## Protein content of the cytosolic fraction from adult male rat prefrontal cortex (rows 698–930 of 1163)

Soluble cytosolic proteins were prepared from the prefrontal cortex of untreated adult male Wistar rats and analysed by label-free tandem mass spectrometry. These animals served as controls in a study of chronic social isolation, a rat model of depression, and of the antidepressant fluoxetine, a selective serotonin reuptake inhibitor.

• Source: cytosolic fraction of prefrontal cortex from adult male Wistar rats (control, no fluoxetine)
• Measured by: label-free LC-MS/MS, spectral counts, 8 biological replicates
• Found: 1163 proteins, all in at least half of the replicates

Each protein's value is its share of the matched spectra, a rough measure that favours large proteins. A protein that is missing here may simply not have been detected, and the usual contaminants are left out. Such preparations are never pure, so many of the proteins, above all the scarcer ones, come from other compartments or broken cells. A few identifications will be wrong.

gene	accession	protein	abundance (%)	found_in
Elob	P62870	Elongin-B	0.031	8/8
Psmd11	F1LMZ8	26S proteasome non-ATPase regulatory subunit 11	0.031	8/8
Clybl	Q5I0K3	Citramalyl-CoA lyase, mitochondrial	0.031	8/8
Eef1d	Q68FR9	Elongation factor 1-delta	0.031	8/8
Eif2s1	P68101	Eukaryotic translation initiation factor 2 subunit 1	0.031	8/8
Nherf1	Q9JJ19	Na(+)/H(+) exchange regulatory cofactor NHE-RF1	0.031	8/8
Camk4	P13234	Calcium/calmodulin-dependent protein kinase type IV	0.031	8/8
Fah	P25093	Fumarylacetoacetase	0.031	8/8
Calu	O35783	Calumenin	0.03	7/8
Cask	Q62915	Peripheral plasma membrane protein CASK	0.03	8/8
Suclg1	P13086	Succinate--CoA ligase [ADP/GDP-forming] subunit alpha, mitochondrial	0.03	8/8
Dpp7	Q9EPB1	Dipeptidyl peptidase 2	0.03	8/8
Gyg1	O08730	Glycogenin-1	0.03	8/8
Echdc1	Q6AYG5	Ethylmalonyl-CoA decarboxylase	0.03	7/8
Atp5f1d	P35434	ATP synthase F(1) complex subunit delta, mitochondrial	0.03	8/8
Eloc	P83941	Elongin-C	0.03	8/8
Hnrnpa1	P04256	Heterogeneous nuclear ribonucleoprotein A1	0.03	8/8
Galm	Q66HG4	Galactose mutarotase	0.03	8/8
Ppm1e	Q80Z30	Protein phosphatase 1E	0.029	8/8
Rack1	P63245	Small ribosomal subunit protein RACK1	0.029	8/8
Bcat2	O35854	Branched-chain-amino-acid aminotransferase, mitochondrial	0.029	8/8
Sar1b	Q5HZY2	Small COPII coat GTPase SAR1B	0.029	8/8
Hpx	P20059	Hemopexin	0.029	7/8
Zwint	Q8VIL3	Outer kinetochore KNL1 complex subunit ZWINT	0.029	7/8
Myl3/Myl6	P16409	Myosin light chain 3	0.029	8/8
Pvalb	P02625	Parvalbumin alpha	0.029	8/8
Cmbl	Q7TP52	Carboxymethylenebutenolidase homolog	0.028	8/8
Cat	P04762	Catalase	0.028	8/8
Trappc3	Q5U1Z2	Trafficking protein particle complex subunit 3	0.028	8/8
Plbd2	Q4QQW8	Putative phospholipase B-like 2	0.028	8/8
Isoc1	Q6I7R3	Isochorismatase domain-containing protein 1	0.028	8/8
Prune2	Q5BJR4	Protein prune homolog 2	0.028	8/8
Scg3	P47868	Secretogranin-3	0.028	7/8
Rab21	Q6AXT5	Ras-related protein Rab-21	0.027	8/8
D2hgdh	P84850	D-2-hydroxyglutarate dehydrogenase, mitochondrial	0.027	8/8
Ppm1b	P35815	Protein phosphatase 1B	0.027	8/8
Naga	Q66H12	Alpha-N-acetylgalactosaminidase	0.027	7/8
Nckap1	P55161	Nck-associated protein 1	0.027	8/8
Rab18	Q5EB77	Ras-related protein Rab-18	0.027	8/8
Gcsh	Q5I0P2	Glycine cleavage system H protein, mitochondrial	0.027	8/8
Gstm2	P08010	Glutathione S-transferase Mu 2	0.026	7/8
Ncald	Q5PQN0	Neurocalcin-delta	0.026	8/8
Ckm	P00564	Creatine kinase M-type	0.026	8/8
Sec13	Q5XFW8	Protein SEC13 homolog	0.026	7/8
Trim2	D3ZQG6	Tripartite motif-containing protein 2	0.025	7/8
Chgb	O35314	Secretogranin-1	0.025	7/8
Tppp	D3ZQL7	Tubulin polymerization-promoting protein	0.025	8/8
Sord	P27867	Sorbitol dehydrogenase	0.025	8/8
Nrxn3	Q07310	Neurexin-3	0.025	8/8
Cuta	Q6MGD0	Protein CutA	0.025	8/8
GLTP	B0BNM9	Glycolipid transfer protein	0.025	8/8
Anp32e	Q5XIE0	Acidic leucine-rich nuclear phosphoprotein 32 family member E	0.025	8/8
Aldh1a1	P51647	Aldehyde dehydrogenase 1A1	0.025	8/8
Lancl1	Q9QX69	Glutathione S-transferase LANCL1	0.025	8/8
Rlc-a/Myl12b/Myl9	P13832	Myosin regulatory light chain RLC-A	0.025	6/8
Cplx2	P84087	Complexin-2	0.025	8/8
Ero1a	Q8R4A1	ERO1-like protein alpha	0.025	8/8
Snd1	Q66X93	Staphylococcal nuclease domain-containing protein 1	0.025	8/8
Atg3	Q6AZ50	Ubiquitin-like-conjugating enzyme ATG3	0.025	8/8
Timm13	P62076	Mitochondrial import inner membrane translocase subunit Tim13	0.025	8/8
H2bc1	Q00715	Histone H2B type 1	0.025	8/8
Csad	Q64611	Cysteine sulfinic acid decarboxylase	0.025	8/8
Gmppa	Q5XIC1	Mannose-1-phosphate guanylyltransferase regulatory subunit alpha	0.025	8/8
Cul5	Q9JJ31	Cullin-5	0.025	7/8
Kyat3	Q58FK9	Kynurenine--oxoglutarate transaminase 3	0.024	8/8
Clu	P05371	Clusterin	0.024	8/8
Rab4b	P51146	Ras-related protein Rab-4B	0.024	8/8
Atp1b1	P07340	Sodium/potassium-transporting ATPase subunit beta-1	0.024	8/8
Pdpk1	O55173	3-phosphoinositide-dependent protein kinase 1	0.024	8/8
Rpl5	P09895	Large ribosomal subunit protein uL18	0.024	5/8
Ptk2b	P70600	Protein-tyrosine kinase 2-beta	0.023	8/8
Wdr44	Q9R037	WD repeat-containing protein 44	0.023	8/8
Clta	P08081	Clathrin light chain A	0.023	8/8
Dnal1	A0A096MJZ0	Dynein axonemal light chain 1	0.023	8/8
Gnas	P63095	Guanine nucleotide-binding protein G(s) subunit alpha isoforms short	0.023	8/8
Spryd4	Q4FZT8	SPRY domain-containing protein 4	0.023	8/8
Snx3	Q5U211	Sorting nexin-3	0.023	7/8
Aspa	Q9R1T5	Aspartoacylase	0.023	7/8
Ppp1cb	P62142	Serine/threonine-protein phosphatase PP1-beta catalytic subunit	0.023	8/8
Ggact	Q4KM86	Gamma-glutamylaminecyclotransferase	0.023	8/8
Glrx	Q9ESH6	Glutaredoxin-1	0.022	8/8
Lzic	Q5PQN7	Protein LZIC	0.022	8/8
Aldh1a2	Q63639	Retinal dehydrogenase 2	0.022	7/8
Cops8	Q6P4Z9	COP9 signalosome complex subunit 8	0.022	7/8
Ubxn1	Q499N6	UBX domain-containing protein 1	0.022	8/8
Nisch	Q4G017	Nischarin	0.022	7/8
Gsta6	Q6AXY0	Glutathione S-transferase A6	0.022	8/8
Eif3j	A0JPM9	Eukaryotic translation initiation factor 3 subunit J	0.022	8/8
Acbd6	Q5RJK8	Acyl-CoA-binding domain-containing protein 6	0.022	7/8
Cops3	Q68FW9	COP9 signalosome complex subunit 3	0.022	6/8
Tpm2	P58775	Tropomyosin beta chain	0.022	8/8
Ufm1	Q5BJP3	Ubiquitin-fold modifier 1	0.022	8/8
Gad1	P18088	Glutamate decarboxylase 1	0.022	7/8
Pdp1	O88483	[Pyruvate dehydrogenase [acetyl-transferring]]-phosphatase 1, mitochondrial	0.022	8/8
Ap3m1/Ap3m2	P53676	AP-3 complex subunit mu-1	0.022	7/8
Ada	Q920P6	Adenosine deaminase	0.021	8/8
Akr1c15	D3ZF77	Aldo-keto reductase family 1 member C15	0.021	7/8
Hikeshi	Q5M808	Protein Hikeshi	0.021	8/8
Pip4k2a	Q9R0I8	Phosphatidylinositol 5-phosphate 4-kinase type-2 alpha	0.021	8/8
Kif1a	F1M4A4	Kinesin-like protein KIF1A	0.021	8/8
Pcca	P14882	Propionyl-CoA carboxylase alpha chain, mitochondrial	0.021	7/8
Czib	Q498R7	CXXC motif containing zinc binding protein	0.021	8/8
Pip4k2c	O88370	Phosphatidylinositol 5-phosphate 4-kinase type-2 gamma	0.021	8/8
Pak3	Q62829	Serine/threonine-protein kinase PAK 3	0.021	8/8
Skic8	Q4V7A0	Superkiller complex protein 8	0.021	6/8
Gorasp2	Q9R064	Golgi reassembly-stacking protein 2	0.021	8/8
Snx5	B1H267	Sorting nexin-5	0.021	8/8
Rph3a	P47709	Rabphilin-3A	0.02	8/8
Arsb	P50430	Arylsulfatase B	0.02	8/8
Idi1	O35760	Isopentenyl-diphosphate Delta-isomerase 1	0.02	8/8
Akt2/Akt3	P47197	RAC-beta serine/threonine-protein kinase	0.02	8/8
Nenf	Q6IUR5	Neudesin	0.02	8/8
Rtcb	Q6AYT3	RNA-splicing ligase RtcB homolog	0.02	7/8
Hdgfl2	Q925G1	Hepatoma-derived growth factor-related protein 2	0.02	8/8
Rabggta	Q08602	Geranylgeranyl transferase type-2 subunit alpha	0.02	7/8
Pmpca	P20069	Mitochondrial-processing peptidase subunit alpha	0.02	8/8
Ncs1	P62168	Neuronal calcium sensor 1	0.02	8/8
Ppp1r2	P50411	Protein phosphatase inhibitor 2	0.02	8/8
Pam	P14925	Peptidylglycine alpha-amidating monooxygenase	0.02	7/8
Nmt1	Q8K1Q0	Glycylpeptide N-tetradecanoyltransferase 1	0.02	8/8
Hnrnph1	Q8VHV7	Heterogeneous nuclear ribonucleoprotein H	0.02	8/8
Prune1	Q6AYG3	Exopolyphosphatase PRUNE1	0.02	8/8
Ppm1h	Q5M821	Protein phosphatase 1H	0.02	8/8
Map1a	P34926	Microtubule-associated protein 1A	0.019	5/8
Tomm34	Q3KRD5	Mitochondrial import receptor subunit TOM34	0.019	6/8
Nedd8	Q71UE8	Ubiquitin-like protein NEDD8	0.019	7/8
Gpm6a	Q812E9	Neuronal membrane glycoprotein M6-a	0.019	8/8
Arl8b	Q66HA6	ADP-ribosylation factor-like protein 8B	0.019	7/8
Dctn1	P28023	Dynactin subunit 1	0.019	6/8
Gipc1	Q9Z254	PDZ domain-containing protein GIPC1	0.019	8/8
Rbbp7	Q71UF4	Histone-binding protein RBBP7	0.019	8/8
Gsn	Q68FP1	Gelsolin	0.019	6/8
Ciapin1	Q5XID1	Anamorsin	0.019	8/8
Septin8	B0BNF1	Septin-8	0.019	8/8
Lcmt1	Q6P4Z6	Leucine carboxyl methyltransferase 1	0.019	8/8
Acyp2	P35745	Acylphosphatase-2	0.019	8/8
Nt5c3b	Q6AYP7	7-methylguanosine phosphate-specific 5'-nucleotidase	0.019	7/8
Psmf1	Q5XIU5	Proteasome inhibitor PI31 subunit	0.019	8/8
Rab8a	P35280	Ras-related protein Rab-8A	0.018	8/8
Gnaz	P19627	Guanine nucleotide-binding protein G(z) subunit alpha	0.018	8/8
Cadm2	Q1WIM2	Cell adhesion molecule 2	0.018	8/8
Pccb	P07633	Propionyl-CoA carboxylase beta chain, mitochondrial	0.018	7/8
P01835	P01835	Ig kappa chain C region, B allele	0.018	8/8
Atp1a1/Atp4a	P06685	Sodium/potassium-transporting ATPase subunit alpha-1	0.018	6/8
Ptgds	P22057	Prostaglandin-H2 D-isomerase	0.018	8/8
Igg-2a	P20759	Ig gamma-1 chain C region	0.018	6/8
Pafah1b3	O35263	Platelet-activating factor acetylhydrolase IB subunit alpha1	0.018	8/8
Pir	Q5M827	Pirin	0.018	8/8
Nptn	P97546	Neuroplastin	0.018	8/8
Sirpa	P97710	Tyrosine-protein phosphatase non-receptor type substrate 1	0.018	7/8
Ube2i	P63281	SUMO-conjugating enzyme UBC9	0.018	8/8
Mthfd1	P27653	C-1-tetrahydrofolate synthase, cytoplasmic	0.018	7/8
Ppp1r1b	Q6J4I0	Protein phosphatase 1 regulatory subunit 1B	0.018	7/8
Dynlrb1	P62628	Dynein light chain roadblock-type 1	0.018	8/8
Rras	D3Z8L7	Ras-related protein R-Ras	0.018	8/8
Carhsp1	Q9WU49	Calcium-regulated heat stable protein 1	0.018	8/8
Hras	P20171	GTPase HRas	0.018	7/8
Nae1	Q9Z1A5	NEDD8-activating enzyme E1 regulatory subunit	0.018	8/8
Ufc1	Q6BBI8	Ubiquitin-fold modifier-conjugating enzyme 1	0.017	8/8
Acaa1b/Acaa1a	P07871	3-ketoacyl-CoA thiolase B, peroxisomal	0.017	8/8
Armc5	Q5PQP9	Armadillo repeat-containing protein 5	0.017	8/8
Gale	P18645	UDP-glucose 4-epimerase	0.017	8/8
Msra	Q923M1	Mitochondrial peptide methionine sulfoxide reductase	0.017	8/8
Mgll	Q8R431	Monoglyceride lipase	0.017	8/8
Add3	Q62847	Gamma-adducin	0.017	8/8
Ngef	Q5BKC9	Ephexin-1	0.017	7/8
Ahsg	P24090	Alpha-2-HS-glycoprotein	0.017	7/8
Tsc22d1	P62501	TSC22 domain family protein 1	0.017	8/8
H2aj/H2ac18/H2ac25	A9UMV8	Histone H2A.J	0.017	8/8
S100a5	P63083	Protein S100-A5	0.017	5/8
Hspa1a/Hspa1b	P0DMW0	Heat shock 70 kDa protein 1A	0.017	7/8
Ddx1	Q641Y8	ATP-dependent RNA helicase DDX1	0.017	7/8
Camkk2	O88831	Calcium/calmodulin-dependent protein kinase kinase 2	0.016	7/8
Pdap1	Q62785	28 kDa heat- and acid-stable phosphoprotein	0.016	7/8
Gys1	A2RRU1	Glycogen [starch] synthase, muscle	0.016	8/8
Hnrnpl	F1LQ48	Heterogeneous nuclear ribonucleoprotein L	0.016	4/8
Kif5b	Q2PQA9	Kinesin-1 heavy chain	0.016	7/8
Chmp5	Q4QQV8	Charged multivesicular body protein 5	0.016	6/8
Sumo2	P61959	Small ubiquitin-related modifier 2	0.016	7/8
Ppp1cc	P63088	Serine/threonine-protein phosphatase PP1-gamma catalytic subunit	0.016	7/8
Comt	P22734	Catechol O-methyltransferase	0.016	8/8
Rogdi	Q4V7D2	Protein rogdi homolog	0.016	8/8
Kifbp	Q4G074	KIF-binding protein	0.016	7/8
Nagk	P81799	N-acetyl-D-glucosamine kinase	0.016	7/8
Pcsk2	P28841	Neuroendocrine convertase 2	0.016	8/8
Srsf6/Srsf5	G3V6S8	Serine/arginine-rich splicing factor 6	0.016	8/8
Eml2	Q6P6T4	Echinoderm microtubule-associated protein-like 2	0.016	6/8
Ppib	P24368	Peptidyl-prolyl cis-trans isomerase B	0.016	8/8
Sub1	Q63396	Activated RNA polymerase II transcriptional coactivator p15	0.016	8/8
Eif6	Q3KRD8	Eukaryotic translation initiation factor 6	0.016	8/8
Crabp1	P62966	Cellular retinoic acid-binding protein 1	0.016	8/8
Hnrnpa2b1	A7VJC2	Heterogeneous nuclear ribonucleoproteins A2/B1	0.016	8/8
Eif4e	P63074	Eukaryotic translation initiation factor 4E	0.016	7/8
Gamt	P10868	Guanidinoacetate N-methyltransferase	0.015	7/8
Mapk9	P49186	Mitogen-activated protein kinase 9	0.015	6/8
Sirt5	Q68FX9	NAD-dependent protein deacylase sirtuin-5, mitochondrial	0.015	8/8
Ube2g1	P62255	Ubiquitin-conjugating enzyme E2 G1	0.015	8/8
Ptk2	O35346	Focal adhesion kinase 1	0.015	6/8
Pacs1	O88588	Phosphofurin acidic cluster sorting protein 1	0.015	6/8
Fgf12/Fgf14	P61150	Fibroblast growth factor 12	0.015	8/8
Txn2	P97615	Thioredoxin, mitochondrial	0.015	8/8
Camk2a	P11275	Calcium/calmodulin-dependent protein kinase type II subunit alpha	0.015	5/8
Serpina3k	P05545	Serine protease inhibitor A3K	0.015	5/8
Prkaca	P27791	cAMP-dependent protein kinase catalytic subunit alpha	0.015	8/8
Timm9	Q9WV97	Mitochondrial import inner membrane translocase subunit Tim9	0.015	8/8
Agt	P01015	Angiotensinogen	0.015	8/8
Snx1	Q99N27	Sorting nexin-1	0.015	7/8
Q5U2Q3	Q5U2Q3	Ester hydrolase C11orf54 homolog	0.015	7/8
Oga	Q8VIJ5	Protein O-GlcNAcase	0.015	7/8
Csrp1	P47875	Cysteine and glycine-rich protein 1	0.015	7/8
Galns	Q32KJ6	N-acetylgalactosamine-6-sulfatase	0.015	7/8
Map1lc3b	Q62625	Microtubule-associated protein 1 light chain 3 beta	0.015	8/8
Pa2g4	Q6AYD3	Proliferation-associated protein 2G4	0.015	7/8
Iah1	Q711G3	Isoamyl acetate-hydrolyzing esterase 1 homolog	0.014	8/8
Ocrl	D3ZGS3	Inositol polyphosphate 5-phosphatase OCRL	0.014	7/8
Hnrnpu	Q6IMY8	Heterogeneous nuclear ribonucleoprotein U	0.014	8/8
Nmral1	P86172	NmrA-like family domain-containing protein 1	0.014	6/8
Dars1	P15178	Aspartate--tRNA ligase, cytoplasmic	0.014	8/8
Ruvbl1	P60123	RuvB-like 1	0.014	8/8
Negr1	Q9Z0J8	Neuronal growth regulator 1	0.014	8/8
Rab13/Rab15/Rab8b	P35286	Ras-related protein Rab-13	0.014	8/8
Msn	O35763	Moesin	0.014	6/8
Dlg4	P31016	Disks large homolog 4	0.014	8/8
Klc1	P37285	Kinesin light chain 1	0.014	6/8
Clvs2	A6JUQ6	Clavesin-2	0.014	8/8
Aplp2	P15943	Amyloid beta precursor like protein 2	0.014	6/8
Plp1	P60203	Myelin proteolipid protein	0.014	6/8
Gpx4	P36970	Phospholipid hydroperoxide glutathione peroxidase	0.014	8/8
Srsf2	Q6PDU1	Serine/arginine-rich splicing factor 2	0.014	8/8
Asns	P49088	Asparagine synthetase [glutamine-hydrolyzing]	0.014	6/8
Chn1	P30337	N-chimaerin	0.013	7/8
Hp	P06866	Haptoglobin	0.013	6/8
Bckdha	P11960	2-oxoisovalerate dehydrogenase subunit alpha, mitochondrial	0.013	6/8